Os10g0390500 alanine transaminase, Oryza sativa

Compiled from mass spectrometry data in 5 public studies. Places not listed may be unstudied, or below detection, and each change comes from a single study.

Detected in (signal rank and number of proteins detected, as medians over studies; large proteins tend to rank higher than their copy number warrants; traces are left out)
seed	no. 30 of 6000 (1 study)
leaf	no. 630 of 7500 (3 studies, 89 to 2800)
seedling	no. 1000 of 4200 (1 study)
shoot	no. 1700 of 4300 (1 study)
shoot (Oryza sativa with Rhizoctonia solani)	no. 1900 of 4300 (1 study)

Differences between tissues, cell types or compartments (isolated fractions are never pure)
Oryza sativa | seed vs leaf | 5× higher (n=3)